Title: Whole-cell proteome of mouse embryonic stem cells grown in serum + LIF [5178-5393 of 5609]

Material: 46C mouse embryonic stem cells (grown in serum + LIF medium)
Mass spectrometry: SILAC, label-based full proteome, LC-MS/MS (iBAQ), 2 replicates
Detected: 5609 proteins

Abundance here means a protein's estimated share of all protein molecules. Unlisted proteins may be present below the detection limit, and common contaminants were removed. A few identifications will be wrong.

Blzf1 (Golgin-45) [1.3 ppm]
Cenpi (Centromere protein I) [1.3 ppm]
Rnf34 (E3 ubiquitin-protein ligase RNF34) [1.3 ppm]
Ino80 (Chromatin-remodeling ATPase INO80) [1.3 ppm]
Traf2 (TNF receptor-associated factor 2) [1.3 ppm]
Wdr83 (WD repeat domain-containing protein 83) [1.3 ppm]
Fut8 (Alpha-(1,6)-fucosyltransferase) [1.3 ppm]
Sh3gl3 (Endophilin-A3) [1.3 ppm]
Myrf (Myelin regulatory factor) [1.3 ppm]
Alkbh8 (tRNA (carboxymethyluridine(34)-5-O)-methyltransferase ALKBH8) [1.3 ppm]
Q91WD4 (UPF0415 protein C7orf25 homolog) [1.3 ppm]
Calcoco2 (Calcium-binding and coiled-coil domain-containing protein 2) [1.3 ppm]
Fbxl6 (F-box/LRR-repeat protein 6) [1.3 ppm]
Prdm10 (PR domain zinc finger protein 10) [1.3 ppm]
Zranb3 (DNA annealing helicase and endonuclease ZRANB3) [1.3 ppm]
Nav1 (Neuron navigator 1) [1.3 ppm]
Recql4 (ATP-dependent DNA helicase Q4) [1.3 ppm]
Ccnt2 (Cyclin-T2) [1.3 ppm]
Leng1 (Leukocyte receptor cluster member 1 homolog) [1.3 ppm]
Rad51ap1 (RAD51-associated protein 1) [1.3 ppm]
Fam20b (Glycosaminoglycan xylosylkinase) [1.3 ppm]
Tet2 (Methylcytosine dioxygenase TET2) [1.3 ppm]
Nhsl3 (NHS-like protein 3) [1.3 ppm]
Eif2ak3 (Eukaryotic translation initiation factor 2-alpha kinase 3) [1.3 ppm]
Trdmt1 (tRNA (cytosine(38)-C(5))-methyltransferase) [1.3 ppm]
Arb2a (Cotranscriptional regulator ARB2A) [1.3 ppm]
Uba1y (Ubiquitin-like modifier-activating enzyme 1 Y) [1.3 ppm]
Dnm1 (Dynamin-1) [1.3 ppm]
Lrrc58 (Leucine-rich repeat-containing protein 58) [1.3 ppm]
Tbc1d24 (TBC1 domain family member 24) [1.3 ppm]
Q99KU6 (Bombesin receptor-activated protein C6orf89 homolog) [1.3 ppm, seen in 1 of 2]
Ccm2 (Cerebral cavernous malformations protein 2 homolog) [1.3 ppm]
Mfn2 (Mitofusin-2) [1.3 ppm]
Kdm2b (Lysine-specific demethylase 2B) [1.3 ppm]
Eda2r (Tumor necrosis factor receptor superfamily member 27) [1.3 ppm]
Tnrc6b (Trinucleotide repeat-containing gene 6B protein) [1.3 ppm]
Pip5k1a (Phosphatidylinositol 4-phosphate 5-kinase type-1 alpha) [1.3 ppm]
Znf280d (Zinc finger protein 280D) [1.3 ppm]
Ccdc85c (Coiled-coil domain-containing protein 85C) [1.3 ppm]
Ppp1r13l (RelA-associated inhibitor) [1.3 ppm]
Trappc9 (Trafficking protein particle complex subunit 9) [1.2 ppm]
Senp2 (Sentrin-specific protease 2) [1.2 ppm]
Scaf4 (SR-related and CTD-associated factor 4) [1.2 ppm]
Gls2 (Glutaminase liver isoform, mitochondrial) [1.2 ppm]
Shroom3 (Protein Shroom3) [1.2 ppm]
Tipin (TIMELESS-interacting protein) [1.2 ppm, seen in 1 of 2]
Pacsin1 (Protein kinase C and casein kinase substrate in neurons protein 1) [1.2 ppm, seen in 1 of 2]
Rufy2 (RUN and FYVE domain-containing protein 2) [1.2 ppm]
Cul4a (Cullin-4A) [1.2 ppm]
Ankrd11 (Ankyrin repeat domain-containing protein 11) [1.2 ppm]
Dlgap3 (Disks large-associated protein 3) [1.2 ppm]
Atat1 (Alpha-tubulin N-acetyltransferase 1) [1.2 ppm]
Stim1 (Stromal interaction molecule 1) [1.2 ppm]
Lama3 (Laminin subunit alpha-3) [1.2 ppm]
Kifap3 (Kinesin-associated protein 3) [1.2 ppm]
Ccdc88a (Girdin) [1.2 ppm]
Ube3b (Ubiquitin-protein ligase E3B) [1.2 ppm]
Lipt1 (Lipoyl amidotransferase LIPT1, mitochondrial) [1.2 ppm]
Slc27a3 (Long-chain fatty acid transport protein 3) [1.2 ppm, seen in 1 of 2]
Tfb2m (Dimethyladenosine transferase 2, mitochondrial) [1.2 ppm]
Fzd7/Fzd2 (Frizzled-7) [1.2 ppm]
Mterf3 (Transcription termination factor 3, mitochondrial) [1.2 ppm]
Rigi (Antiviral innate immune response receptor RIG-I) [1.2 ppm]
Arid4b (AT-rich interactive domain-containing protein 4B) [1.2 ppm]
Scrn3 (Secernin-3) [1.2 ppm]
Tnk2 (Activated CDC42 kinase 1) [1.2 ppm]
Bcl2l14 (Apoptosis facilitator Bcl-2-like protein 14) [1.2 ppm]
Igsf3 (Immunoglobulin superfamily member 3) [1.2 ppm]
Dzip3 (E3 ubiquitin-protein ligase DZIP3) [1.2 ppm]
Fbxo11 (F-box only protein 11) [1.2 ppm]
P33monox (Putative monooxygenase p33MONOX) [1.2 ppm]
Brsk2 (Serine/threonine-protein kinase BRSK2) [1.1 ppm, seen in 1 of 2]
Ephb2 (Ephrin type-B receptor 2) [1.1 ppm]
Ofd1 (Centriole and centriolar satellite protein OFD1) [1.1 ppm]
Shprh (E3 ubiquitin-protein ligase SHPRH) [1.1 ppm]
Tex2 (Testis-expressed protein 2) [1.1 ppm]
Med14 (Mediator of RNA polymerase II transcription subunit 14) [1.1 ppm]
Net1 (Neuroepithelial cell-transforming gene 1 protein) [1.1 ppm]
Ate1 (Arginyl-tRNA--protein transferase 1) [1.1 ppm]
Brwd3 (Bromodomain and WD repeat-containing protein 3) [1.1 ppm]
Clmn (Calmin) [1.1 ppm]
Akap9 (A-kinase anchor protein 9) [1.1 ppm]
Poc1b (POC1 centriolar protein homolog B) [1.1 ppm]
Mks1 (Tectonic-like complex member MKS1) [1.1 ppm]
Arhgap21 (Rho GTPase-activating protein 21) [1.1 ppm]
Zfp292 (Zinc finger protein 292) [1.1 ppm]
Kank4 (KN motif and ankyrin repeat domain-containing protein 4) [1.1 ppm]
Rhbdf2 (Inactive rhomboid protein 2) [1.1 ppm]
Map4k3 (Mitogen-activated protein kinase kinase kinase kinase 3) [1.1 ppm]
Atg7 (Ubiquitin-like modifier-activating enzyme ATG7) [1.1 ppm]
Gprasp3 (G protein-coupled receptor associated sorting protein 3) [1.1 ppm]
Parp10 (Protein mono-ADP-ribosyltransferase PARP10) [1.1 ppm]
Hectd3 (E3 ubiquitin-protein ligase HECTD3) [1.1 ppm]
Parp9 (Protein mono-ADP-ribosyltransferase PARP9) [1.1 ppm]
Pdpr (Pyruvate dehydrogenase phosphatase regulatory subunit, mitochondrial) [1.1 ppm]
Stat5a/Stat5b (Signal transducer and activator of transcription 5A) [1.1 ppm]
Isca1 (Iron-sulfur cluster assembly 1 homolog, mitochondrial) [1.1 ppm]
Tex9 (Testis-expressed protein 9) [1.1 ppm]
Mtmr4 (Phosphatidylinositol-3,5-bisphosphate 3-phosphatase MTMR4) [1.1 ppm]
Zgrf1 (5'-3' DNA helicase ZGRF1) [1.1 ppm, seen in 1 of 2]
Cars2 (Probable cysteine--tRNA ligase, mitochondrial) [1.1 ppm]
Snx7 (Sorting nexin-7) [1.1 ppm]
Phf20 (PHD finger protein 20) [1.1 ppm]
Ncoa2 (Nuclear receptor coactivator 2) [1.1 ppm]
Zc3h4 (Zinc finger CCCH domain-containing protein 4) [1.1 ppm]
Arhgap10 (Rho GTPase-activating protein 10) [1 ppm]
Mthfs (5-formyltetrahydrofolate cyclo-ligase) [1 ppm, seen in 1 of 2]
Cux1 (Homeobox protein cut-like 1) [1 ppm]
Trip4 (Activating signal cointegrator 1) [1 ppm]
Wdr62 (WD repeat-containing protein 62) [1 ppm]
Dmgdh (Dimethylglycine dehydrogenase, mitochondrial) [1 ppm]
Btbd1 (BTB/POZ domain-containing protein 1) [1 ppm]
Ttc7b (Tetratricopeptide repeat protein 7B) [1 ppm]
Slc25a25 (Mitochondrial adenyl nucleotide antiporter SLC25A25) [1 ppm]
Ccdc77 (Coiled-coil domain-containing protein 77) [1 ppm]
Ift140 (Intraflagellar transport protein 140 homolog) [1 ppm]
Aspm (Abnormal spindle-like microcephaly-associated protein homolog) [1 ppm]
Syvn1 (E3 ubiquitin-protein ligase synoviolin) [1 ppm, seen in 1 of 2]
Zscan26 (Zinc finger and SCAN domain-containing protein 26) [0.99 ppm]
Igf1r/Insr (Insulin-like growth factor 1 receptor) [0.99 ppm]
Kif1c (Kinesin-like protein KIF1C) [0.99 ppm]
Traf3ip1 (TRAF3-interacting protein 1) [0.99 ppm]
Ube4a (Ubiquitin conjugation factor E4 A) [0.98 ppm]
Gkap1 (G kinase-anchoring protein 1) [0.98 ppm]
Cbfa2t2 (Protein CBFA2T2) [0.98 ppm]
Aff4 (AF4/FMR2 family member 4) [0.98 ppm]
Alpg (Alkaline phosphatase, germ cell type) [0.97 ppm, seen in 1 of 2]
Mbd4 (Methyl-CpG-binding domain protein 4) [0.97 ppm]
Fhip1b (FHF complex subunit HOOK-interacting protein 1B) [0.96 ppm]
Arfgef1 (Brefeldin A-inhibited guanine nucleotide-exchange protein 1) [0.96 ppm]
Ddhd2 (Triacylglycerol hydrolase DDHD2) [0.96 ppm]
Thnsl1 (Threonine synthase-like 1) [0.95 ppm]
Tbc1d31 (TBC1 domain family member 31) [0.95 ppm]
Mbd1 (Methyl-CpG-binding domain protein 1) [0.95 ppm]
Dmxl2 (DmX-like protein 2) [0.95 ppm]
Abcd1 (ATP-binding cassette sub-family D member 1) [0.95 ppm]
Slc12a9 (Solute carrier family 12 member 9) [0.94 ppm, seen in 1 of 2]
Ice2 (Little elongation complex subunit 2) [0.94 ppm]
Trmt44 (Probable tRNA (uracil-O(2)-)-methyltransferase) [0.93 ppm]
Srebf2 (Sterol regulatory element-binding protein 2) [0.93 ppm]
Snapc4 (snRNA-activating protein complex subunit 4) [0.93 ppm]
Kdm5a (Lysine-specific demethylase 5A) [0.93 ppm]
Rnf31 (E3 ubiquitin-protein ligase RNF31) [0.93 ppm]
Eogt (EGF domain-specific O-linked N-acetylglucosamine transferase) [0.93 ppm]
Wrn (Bifunctional 3'-5' exonuclease/ATP-dependent helicase WRN) [0.93 ppm, seen in 1 of 2]
Arhgap27 (Rho GTPase-activating protein 27) [0.92 ppm]
Wdr20 (WD repeat-containing protein 20) [0.92 ppm]
Med12 (Mediator of RNA polymerase II transcription subunit 12) [0.92 ppm]
Dse (Dermatan-sulfate epimerase) [0.92 ppm]
Clspn (Claspin) [0.91 ppm]
Rbm15b (Putative RNA-binding protein 15B) [0.91 ppm]
Dlg5 (Disks large homolog 5) [0.91 ppm]
Brd9 (Bromodomain-containing protein 9) [0.91 ppm]
Recql5 (ATP-dependent DNA helicase Q5) [0.91 ppm]
Specc1 (Cytospin-B) [0.91 ppm]
Nek4 (Serine/threonine-protein kinase Nek4) [0.9 ppm]
Rnf169 (E3 ubiquitin-protein ligase RNF169) [0.9 ppm]
Htra1 (Serine protease HTRA1) [0.89 ppm]
Cog2 (Conserved oligomeric Golgi complex subunit 2) [0.89 ppm]
Clcn6 (H(+)/Cl(-) exchange transporter 6) [0.89 ppm]
Trim41 (E3 ubiquitin-protein ligase TRIM41) [0.89 ppm]
Pprc1 (Peroxisome proliferator-activated receptor gamma coactivator-related protein 1) [0.89 ppm]
Psmd10 (26S proteasome non-ATPase regulatory subunit 10) [0.88 ppm]
Atp13a3 (Polyamine-transporting ATPase 13A3) [0.87 ppm]
Dcun1d3 (DCN1-like protein 3) [0.87 ppm, seen in 1 of 2]
Dysf (Dysferlin) [0.86 ppm]
Erf (ETS domain-containing transcription factor ERF) [0.86 ppm]
Esrra (Steroid hormone receptor ERR1) [0.86 ppm, seen in 1 of 2]
Hemk2 (Methyltransferase HEMK2) [0.86 ppm, seen in 1 of 2]
Dip2a (Disco-interacting protein 2 homolog A) [0.85 ppm]
Bltp3b (Bridge-like lipid transfer protein family member 3B) [0.85 ppm]
Styxl2 (Serine/threonine/tyrosine-interacting-like protein 2) [0.84 ppm]
Sulf2 (Extracellular sulfatase Sulf-2) [0.84 ppm]
Rasal1 (RasGAP-activating-like protein 1) [0.84 ppm]
Vwa8 (von Willebrand factor A domain-containing protein 8) [0.84 ppm]
Ccnq (Cyclin-Q) [0.84 ppm]
Abcb8 (Mitochondrial potassium channel ATP-binding subunit) [0.84 ppm]
Thap12 (52 kDa repressor of the inhibitor of the protein kinase) [0.83 ppm]
Dock11 (Dedicator of cytokinesis protein 11) [0.83 ppm]
Dop1b (Protein DOP1B) [0.83 ppm]
Znf318 (Zinc finger protein 318) [0.83 ppm]
Ikbkb (Inhibitor of nuclear factor kappa-B kinase subunit beta) [0.83 ppm]
Mtcl2 (Microtubule cross-linking factor 2) [0.82 ppm]
Pi4k2b (Phosphatidylinositol 4-kinase type 2-beta) [0.82 ppm]
Cpd (Carboxypeptidase D) [0.82 ppm]
Ift172 (Intraflagellar transport protein 172 homolog) [0.81 ppm]
Ptprk (Receptor-type tyrosine-protein phosphatase kappa) [0.81 ppm]
Cic (Protein capicua homolog) [0.81 ppm]
Endog (Endonuclease G, mitochondrial) [0.81 ppm]
Sugp2 (SURP and G-patch domain-containing protein 2) [0.8 ppm]
Adss1 (Adenylosuccinate synthetase isozyme 1) [0.8 ppm, seen in 1 of 2]
Acad10 (Acyl-CoA dehydrogenase family member 10) [0.8 ppm]
Hdac2 (Histone deacetylase 2) [0.8 ppm]
Brip1 (Fanconi anemia group J protein homolog) [0.79 ppm]
Borcs6 (BLOC-1-related complex subunit 6) [0.79 ppm]
Trim11 (E3 ubiquitin-protein ligase TRIM11) [0.78 ppm, seen in 1 of 2]
Ccnl2 (Cyclin-L2) [0.77 ppm]
Jak3 (Tyrosine-protein kinase JAK3) [0.77 ppm]
Q8C3W1 (Uncharacterized protein C1orf198 homolog) [0.76 ppm]
Frmd6 (FERM domain-containing protein 6) [0.76 ppm]
Ercc6 (DNA excision repair protein ERCC-6) [0.76 ppm]
Taf11 (Transcription initiation factor TFIID subunit 11) [0.75 ppm]
Fbp2 (Fructose-1,6-bisphosphatase isozyme 2) [0.75 ppm]
Slc30a5 (Proton-coupled zinc antiporter SLC30A5) [0.74 ppm]
Usp54 (Ubiquitin carboxyl-terminal hydrolase 54) [0.73 ppm]
Ptk2b (Protein-tyrosine kinase 2-beta) [0.73 ppm]
Rab38/Rab29/Rab32 (Ras-related protein Rab-38) [0.73 ppm, seen in 1 of 2]
Alkbh1 (Nucleic acid dioxygenase ALKBH1) [0.72 ppm, seen in 1 of 2]
Gsdmd (Gasdermin-D) [0.72 ppm]
Fam110b (Protein FAM110B) [0.72 ppm, seen in 1 of 2]
Trmt11 (tRNA (guanine(10)-N(2))-methyltransferase TRMT11) [0.71 ppm]
Casp8ap2 (CASP8-associated protein 2) [0.71 ppm]
Dennd2b (DENN domain-containing protein 2B) [0.71 ppm]
Trim37 (E3 ubiquitin-protein ligase TRIM37) [0.71 ppm]
R3hdm2 (R3H domain-containing protein 2) [0.7 ppm]
Vav2 (Guanine nucleotide exchange factor VAV2) [0.7 ppm]